# HNRNPUL2 Heterogeneous nuclear ribonucleoprotein U-like protein 2, Homo sapiens (entries 1 to 297 of 1191)

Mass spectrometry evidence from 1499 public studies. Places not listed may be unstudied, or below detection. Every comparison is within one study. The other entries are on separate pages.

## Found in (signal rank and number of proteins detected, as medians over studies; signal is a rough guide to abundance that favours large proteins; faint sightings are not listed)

- NCI-H660 cells	#89 of 9500 (1 study)
- CD4+CCR6+ T cells	#77 of 5000 (1 study)
- iPSC-derived neural cells	#120 of 8300 (1 study)
- iPSC-derived neuronal cells	#120 of 7600 (1 study)
- cultured breast cell line	#120 of 6900 (1 study)
- proximal tubular epithelial cells	#120 of 6400 (1 study)
- LM2 cells	#130 of 7400 (1 study)
- MUTZ-3 cells	#96 of 4200 (1 study)
- peripheral blood AML blasts	#120 of 5500 (1 study)
- PEO1 cells	#130 of 6300 (1 study)
- NCI-H929 cells	#150 of 8500 (1 study)
- osteosarcoma cells	#140 of 7100 (1 study)
- thymus	#93 of 3100 (1 study)
- TEX cells	#140 of 6800 (1 study)
- fibroblasts (Homo sapiens with Human betaherpesvirus 5)	#140 of 6900 (1 study)
- Hep3B2.1-7 cells	#140 of 6600 (1 study)
- tumor	#140 of 6200 (1 study)
- acute myeloid leukemia cells	#120 of 4300 (1 study)
- medulloblastoma	#160 of 7700 (2 studies, 120 to 210)
- peripheral blood leukemia cells	#140 of 5600 (3 studies, 120 to 170)
- cervical squamous cell carcinoma cells	#150 of 6300 (1 study)
- OV231 cells	#160 of 7200 (1 study)
- memory T cells	#150 of 5500 (1 study)
- cortical plate	#110 of 2600 (1 study)
- Merkel cell carcinoma xenograft tumor (Homo sapiens with Mus musculus)	#230 of 11000 (1 study)
- JJN-3 cells	#200 of 8400 (1 study)
- peripheral blood leukocytes	#140 of 4100 (1 study)
- SNU-423 cells	#180 of 6600 (1 study)
- KMS-34 cells	#160 of 4700 (1 study)
- Hs 578T cells	#170 of 5600 (2 studies, 170 to 180)
- pancreatic neuroendocrine neoplasm	#190 of 7000 (1 study)
- MOLT-4 cells	#180 of 5600 (2 studies, 120 to 230)
- NALM-6 cells	#210 of 8100 (1 study)
- medulloblastoma tumor	#220 of 8300 (1 study)
- RPMI-8226 cells	#170 of 4900 (3 studies, 110 to 310)
- OCI-Ly1 cells	#220 of 7900 (1 study)
- naive T cells	#190 of 5400 (1 study)
- nasal mucosa	#160 of 4000 (1 study)
- MDA-MB-468 cells	#190 of 5600 (5 studies, 100 to 280)
- SK-N-SH cells (Homo sapiens with Severe acute respiratory syndrome coronavirus 2)	#170 of 4600 (1 study)
- A673 cells	#200 of 5900 (2 studies, 170 to 220)
- ME-1 cells	#200 of 5800 (1 study)
- chronic lymphocytic leukemia cells	#160 of 3800 (3 studies, 120 to 340)
- HFFF-TERT fibroblasts (Homo sapiens with Human betaherpesvirus 5)	#220 of 7000 (2 studies, 190 to 250)
- LS180 cells	#280 of 11000 (1 study)
- giant cell tumor of bone cells	#220 of 7000 (1 study)
- CD34+ bone marrow cells	#170 of 4100 (1 study)
- DKFZ-BT66 cells	#200 of 5700 (1 study)
- MCF7 and T47D cells	#230 of 7400 (1 study)
- HBLAK cells	#130 of 2400 (1 study)
- renal proximal tubular epithelial cells	#240 of 7500 (1 study)
- SW480 and SW620 cells	#170 of 3700 (1 study)
- craniopharyngioma	#170 of 3600 (1 study)
- myospheres	#140 of 2500 (1 study)
- KBM-7 cells	#250 of 7500 (1 study)
- HFFF-TERT fibroblasts	#240 of 6900 (2 studies, 180 to 290)
- MEG-01 cells	#240 of 7300 (2 studies, 210 to 280)
- SNU-C5 cells (Homo sapiens with Escherichia coli)	#280 of 9100 (1 study)
- umbilical cord blood	#140 of 2200 (1 study)
- N/TERT-1 keratinocytes	#240 of 6900 (1 study)
- renal proximal tubular epithelial cells (Homo sapiens with BK polyomavirus)	#250 of 7500 (1 study)
- SK-N-SH cells	#170 of 3300 (1 study)
- HFFF-TERT fibroblasts (Homo sapiens with human cytomegalovirus)	#220 of 5800 (1 study)
- skin-derived mast cells	#190 of 4100 (1 study)
- LNCaP AI cells	#240 of 6700 (1 study)
- SNU-C5 cells	#270 of 8000 (1 study)
- HaCaT cells (Homo sapiens with Human alphaherpesvirus 1)	#230 of 5800 (1 study)
- neurons	#230 of 5800 (1 study)
- AC16 cells (Homo sapiens with Severe acute respiratory syndrome coronavirus 2)	#200 of 4400 (1 study)
- RC-K8 cells	#270 of 7800 (1 study)
- osteoblasts	#260 of 7100 (1 study)
- D283 Med cells	#300 of 9600 (1 study)
- HMC3 cells	#280 of 8100 (2 studies, 210 to 350)
- HFFF-TERT fibroblasts (Homo sapiens with Vaccinia virus)	#260 of 6900 (2 studies, 200 to 310)
- WaGa cells (Homo sapiens with Merkel cell polyomavirus)	#200 of 4200 (1 study)
- gastric cancer cell lines	#270 of 7500 (1 study)
- Ewing sarcoma xenograft tumors (Homo sapiens with Mus musculus)	#240 of 5600 (1 study)
- A549 cells (Homo sapiens with Simian adenovirus Y25 with Severe acute respiratory syndrome coronavirus 2)	#250 of 6400 (1 study)
- KG-1a cells	#250 of 6000 (1 study)
- SET-2 cells	#250 of 5900 (1 study)
- astrocytes (Homo sapiens with Human immunodeficiency virus 1 with Severe acute respiratory syndrome coronavirus 2)	#240 of 5600 (1 study)
- DKFZ-BT40 cells	#240 of 5600 (1 study)
- KM12L4a cells	#240 of 5600 (1 study)
- T2 cells	#220 of 4700 (1 study)
- AML blasts	#250 of 5800 (2 studies, 130 to 360)
- RS4;11 cells	#250 of 5800 (1 study)
- induced neurons	#250 of 5900 (5 studies, 210 to 690)
- urothelial cells	#280 of 7500 (1 study)
- TT cells	#300 of 8100 (1 study)
- PeTa cells	#200 of 3700 (1 study)
- urothelial cells (Homo sapiens with BK polyomavirus)	#290 of 7500 (1 study)
- NCI-H1568 cells	#290 of 7200 (1 study)
- cultured adipocytes	#270 of 6000 (1 study)
- Kasumi-1 cells	#250 of 5200 (2 studies, 180 to 320)
- lentoid bodies	#320 of 8700 (1 study)
- CD34+ hematopoietic stem/progenitor cells	#290 of 7000 (1 study)
- CD4+ T cells	#250 of 5200 (4 studies, 180 to 350)
- 1BR3-hTERT cells	#300 of 7400 (1 study)
- GAMG cells	#290 of 7000 (2 studies, 120 to 460)
- A549-hACE2 cells	#290 of 6700 (1 study)
- iPSC-derived cardioids	#240 of 4600 (1 study)
- Flp-In T-REx 293 cells	#320 of 8300 (1 study)
- SK-N-SH cells (Homo sapiens with Japanese encephalitis virus)	#200 of 3200 (1 study)
- cultured cancer cells	#320 of 8300 (1 study)
- kidney organoids	#220 of 3800 (2 studies, 63 to 380)
- mammary xenograft tumor (Homo sapiens with Mus musculus)	#320 of 8100 (1 study)
- iPSC-derived astrocytes (Homo sapiens with JC polyomavirus)	#310 of 7600 (1 study)
- double-positive cells	#270 of 5800 (1 study)
- HSMM-C3 cells	#230 of 4100 (1 study)
- A549-hACE2 cells (Homo sapiens with Severe acute respiratory syndrome coronavirus 2)	#300 of 6700 (1 study)
- iPSC-derived cortical neurons	#270 of 5500 (2 studies, 240 to 300)
- luminal progenitor cells	#280 of 5800 (1 study)
- SK-N-SH cells (Homo sapiens with West Nile virus)	#210 of 3200 (1 study)
- COR-L24 cells	#340 of 8500 (1 study)
- head and neck squamous cell carcinoma tumor	#360 of 9200 (1 study)
- EOL-1 cells	#290 of 5900 (1 study)
- neural progenitor cells	#300 of 6500 (4 studies, 180 to 620)
- SCC13 cells	#250 of 4400 (1 study)
- OCI-AML3 cells	#250 of 4300 (3 studies, 150 to 710)
- KM12 cells	#280 of 5500 (2 studies, 270 to 300)
- NB1 cells	#350 of 8300 (2 studies, 120 to 590)
- stem cell-derived cardiomyocyte aggregates	#240 of 4000 (1 study)
- iPSC-derived cardiac cells	#320 of 6800 (1 study)
- low-grade serous ovarian carcinoma cell lines	#290 of 5500 (1 study)
- ovarian carcinoma	#260 of 4400 (1 study)
- PL-21 cells	#300 of 5700 (1 study)
- pleura	#300 of 5500 (1 study)
- enteroids	#320 of 6300 (1 study)
- NB4 cells	#280 of 4900 (2 studies)
- KYSE-270 cells	#360 of 8300 (1 study)
- LP-1 cells	#360 of 8100 (1 study)
- kidney tubular epithelial cells	#380 of 9200 (1 study)
- JeKo-1 cells	#300 of 5500 (1 study)
- ventricular zone	#210 of 2600 (1 study)
- iPSC-derived retinal pigment epithelium	#350 of 7600 (1 study)
- retinal pigment epithelium	#340 of 7100 (1 study)
- fibroblasts (Homo sapiens with Murine respirovirus)	#350 of 7300 (1 study)
- astrocytes (Homo sapiens with Severe acute respiratory syndrome coronavirus 2)	#300 of 5600 (1 study)
- LS1034 cells	#360 of 7900 (1 study)
- iPSC-derived podocytes	#240 of 3400 (1 study)
- peripheral blood mononuclear cells	#320 of 5900 (5 studies, 120 to 740)
- SF188 cells	#220 of 2800 (1 study)
- Huh7 cells (Homo sapiens with SARS coronavirus)	#330 of 6500 (1 study)
- bone marrow leukemic blasts	#190 of 2200 (1 study)
- fibroblasts (Homo sapiens with human cytomegalovirus)	#340 of 6600 (1 study)
- imBMEP-A cells	#250 of 3500 (1 study)
- pancreatic duct-like organoids	#300 of 5200 (2 studies, 280 to 320)
- valve interstitial cells	#370 of 7600 (1 study)
- EA.hy926 cells	#380 of 7900 (2 studies, 360 to 390)
- HSB-2 cells	#240 of 3300 (1 study)
- CaOV3 cells	#300 of 5000 (1 study)
- 1411H cells	#190 of 2100 (1 study)
- hematopoietic stem cells	#250 of 3500 (1 study)
- AML cells	#330 of 5800 (4 studies, 190 to 480)
- leukemic stem/progenitor cells	#380 of 7800 (1 study)
- cortical organoids	#300 of 4800 (5 studies, 220 to 350)
- MM.1S cells	#330 of 5600 (8 studies, middle half 250 to 390)
- regulatory T cells	#240 of 3100 (1 study)
- glioma stem cells	#370 of 7000 (3 studies, 260 to 560)
- cerebral organoids	#320 of 5400 (9 studies, middle half 300 to 450)
- HFFF2 cells	#360 of 6700 (1 study)
- mobilized peripheral blood CD34+ cells	#400 of 8300 (1 study)
- KURAMOCHI cells	#320 of 5100 (1 study)
- TIG-3 cells	#360 of 6700 (1 study)
- SU.86.86 cells	#400 of 7900 (1 study)
- SK-N-BE(2) cells (Homo sapiens with Human alphaherpesvirus 3)	#330 of 5600 (1 study)
- MRC-5 cells (Homo sapiens with Simian adenovirus Y25 with Severe acute respiratory syndrome coronavirus 2)	#340 of 5900 (1 study)
- naive B cells	#260 of 3300 (2 studies, 160 to 350)
- HPB-ALL cells	#260 of 3200 (1 study)
- spleen	#260 of 3200 (1 study)
- intrahepatic cholangiocarcinoma cell lines	#240 of 2700 (1 study)
- 451Lu cells	#290 of 4000 (1 study)
- OMM2.3 cells	#260 of 3300 (1 study)
- A549 cells (Homo sapiens with Human adenovirus C serotype 5)	#340 of 5600 (1 study)
- pluripotent stem cell-derived neurons	#300 of 4100 (1 study)
- SK-OV-3 cells	#290 of 3900 (5 studies, 230 to 580)
- metastatic pancreatic ductal adenocarcinoma tumor	#390 of 7000 (1 study)
- HT-29 cells	#390 of 7100 (6 studies, 270 to 920)
- fibroblasts	#350 of 5700 (6 studies, 240 to 700)
- LGG275 astrocytoma cells	#340 of 5300 (1 study)
- placental villi	#270 of 3200 (1 study)
- mesangial cells	#390 of 6800 (1 study)
- SW1990 cells	#400 of 7000 (1 study)
- CD3+ T cells	#260 of 3100 (1 study)
- OPM-2 cells	#430 of 8100 (1 study)
- SW1710 cells	#240 of 2500 (1 study)
- low-grade serous ovarian cancer cells	#280 of 3400 (1 study)
- SGBS preadipocytes	#240 of 2600 (1 study)
- induced regulatory T cells	#280 of 3500 (1 study)
- placental villi (Homo sapiens with Zika virus)	#270 of 3200 (1 study)
- BT-549 cells	#370 of 5900 (4 studies, 250 to 740)
- MD55A3 cells	#430 of 7700 (1 study)
- liver metastasis	#410 of 7000 (1 study)
- intermediate monocytes	#320 of 4100 (1 study)
- cartilage chondrocytes	#270 of 3100 (1 study)
- iPSC-derived neurons	#410 of 6800 (6 studies, 160 to 720)
- iPSC-derived astrocytes	#410 of 6800 (4 studies, 190 to 710)
- SD-1 cells	#380 of 5700 (1 study)
- nasal epithelium ALI culture	#330 of 4300 (1 study)
- conventional CD4+ T cells	#270 of 3000 (1 study)
- endothelial cells	#330 of 4300 (1 study)
- OVSAHO cells	#360 of 5000 (1 study)
- urothelial tumoroids	#310 of 3800 (1 study)
- AsPC-1 cells	#320 of 4000 (3 studies, 220 to 400)
- GSC456 glioblastoma stem cells	#420 of 7000 (1 study)
- kidney endothelial cells	#470 of 8500 (1 study)
- aortic smooth muscle cells	#370 of 5300 (1 study)
- SW48 cells	#300 of 3400 (1 study)
- SK-MEL-239 cells	#350 of 4700 (1 study)
- SW620 cells	#360 of 5000 (6 studies, 260 to 680)
- ML-2 cells	#390 of 5800 (1 study)
- iPS cells	#300 of 3400 (5 studies, 260 to 1700)
- lung endothelial cells	#480 of 8500 (1 study)
- Ewing sarcoma cells	#440 of 7300 (1 study)
- ovarian tumor	#440 of 7300 (3 studies, 290 to 830)
- nasal epithelium ALI culture (Homo sapiens with Severe acute respiratory syndrome coronavirus 2)	#340 of 4300 (1 study)
- BJ-5ta cells	#420 of 6400 (1 study)
- C-28/I2 cells	#320 of 3800 (1 study)
- exocrine pancreas parenchyma	#260 of 2500 (1 study)
- prostate tumor orthograft (Homo sapiens with Mus musculus)	#290 of 3000 (1 study)
- SEM cells	#480 of 8100 (1 study)
- MDA-MB-435 cells	#240 of 2000 (1 study)
- pancreatic cancer cell lines	#310 of 3500 (1 study)
- midbrain organoids	#350 of 4400 (2 studies, 290 to 410)
- liver sinusoidal endothelial cells	#440 of 6800 (1 study)
- IGROV1 cells	#380 of 5200 (1 study)
- LS174T cells	#370 of 4700 (2 studies, 300 to 430)
- CCRF-CEM cells	#320 of 3600 (1 study)
- Caco-2 cells (Homo sapiens with Severe acute respiratory syndrome coronavirus 2)	#380 of 5100 (4 studies, 160 to 720)
- kidney tubulointerstitium	#440 of 6800 (1 study)
- PLB-985 cells	#410 of 5900 (1 study)
- brainstem organoids	#300 of 3000 (1 study)
- cancer cell lines	#450 of 6900 (2 studies, 360 to 540)
- MCF7 cells	#350 of 4200 (37 studies, middle half 250 to 650)
- GP2d cells	#430 of 6200 (1 study)
- HFFF2 cells (Homo sapiens with Human betaherpesvirus 5)	#450 of 6800 (1 study)
- skin tumor	#330 of 3500 (2 studies, 290 to 370)
- iPSC-derived dopaminergic neurons	#520 of 8800 (1 study)
- AMO-1 cells	#350 of 3900 (2 studies, 260 to 440)
- SaOS-2 cells	#410 of 5400 (2 studies, 280 to 540)
- UT-7 cells	#430 of 5900 (1 study)
- RCC4 cells	#440 of 6300 (1 study)
- brain endothelial cells	#520 of 8500 (1 study)
- ARPE-19 cells	#450 of 6600 (2 studies, 190 to 720)
- Mono-Mac-6 cells	#430 of 6000 (1 study)
- 293T cells (Homo sapiens with Severe acute respiratory syndrome coronavirus 2)	#490 of 7600 (1 study)
- SH-SY5Y cells	#480 of 7100 (15 studies, middle half 380 to 550)
- differentiated neurons	#320 of 3200 (1 study)
- cardiac endothelial cells	#520 of 8400 (1 study)
- cancer-associated fibroblasts	#470 of 6700 (2 studies, 320 to 620)
- H441 cells	#500 of 7600 (3 studies, 320 to 800)
- P12-ICHIKAWA cells	#330 of 3300 (1 study)
- WPMY-1 cells	#320 of 3100 (1 study)
- lung adenocarcinoma cells	#480 of 7100 (2 studies, 140 to 820)
- urothelial tumor cells	#350 of 3700 (1 study)
- MKL-1 cells (Homo sapiens with Merkel cell polyomavirus)	#360 of 3900 (1 study)
- WM239A cells	#490 of 7200 (1 study)
- ES-2 cells	#400 of 4800 (1 study)
- MEL202 R625G-DEG cells	#520 of 7900 (1 study)
- pancreatic tumor epithelium	#330 of 3200 (1 study)
- VM-Cub-1 cells	#290 of 2400 (1 study)
- MelJuSo cells	#420 of 5000 (2 studies, 240 to 600)
- LOUCY cells	#360 of 3600 (1 study)
- OCI cells	#320 of 2900 (1 study)
- OCI-AML2 cells	#430 of 5200 (2 studies, 390 to 470)
- H4 cells	#430 of 5100 (1 study)
- HPAF-II cells	#310 of 2700 (3 studies, 300 to 390)
- U1 cells (Homo sapiens with Human immunodeficiency virus 1)	#480 of 6400 (1 study)
- HL-60 cells	#410 of 4600 (6 studies, 180 to 590)
- SKM-1 cells	#460 of 6000 (1 study)
- PC-3 cells	#460 of 5800 (10 studies, middle half 410 to 840)
- iPSC-derived cardiomyocytes	#410 of 4600 (8 studies, middle half 400 to 620)
- PSN1 cells	#570 of 8900 (1 study)
- PNT1A cells	#440 of 5300 (1 study)
- SeAx cells	#360 of 3500 (1 study)
- NIH:OVCAR-3 cells	#430 of 4900 (1 study)
- MOLT-16 cells	#350 of 3400 (1 study)
- choroid plexus organoids	#480 of 6300 (1 study)
- LN-229 cells	#330 of 2900 (1 study)
- diffuse intrinsic pontine glioma cells	#310 of 2600 (1 study)
- adipose tissue mast cells	#330 of 3000 (1 study)
- naive pluripotent stem cells	#400 of 4300 (1 study)
- MM6 cells	#480 of 5900 (1 study)
- U937 cells	#450 of 5400 (6 studies, 160 to 800)
- 1321N1 cells	#640 of 11000 (1 study)
- HMy2.C1R cells	#550 of 7700 (1 study)
- T cells	#380 of 3700 (7 studies, 180 to 1600)
- astrocytes	#400 of 4000 (3 studies, 320 to 1100)
- MFM223 and MDA-MB-231 cells	#520 of 6900 (1 study)
- PEER cells	#370 of 3400 (1 study)
- blood outgrowth endothelial cells	#580 of 8300 (1 study)
- cortical neurons	#290 of 2200 (1 study)
- MDA-MB-231-LM2 cells	#470 of 5600 (1 study)
- EGI-1 cells	#480 of 5800 (1 study)
- SUM159PT cells	#470 of 5600 (6 studies, 290 to 950)
- liver endothelial cells	#580 of 8400 (1 study)
- lymphoblastoid cells	#380 of 3600 (2 studies, 200 to 560)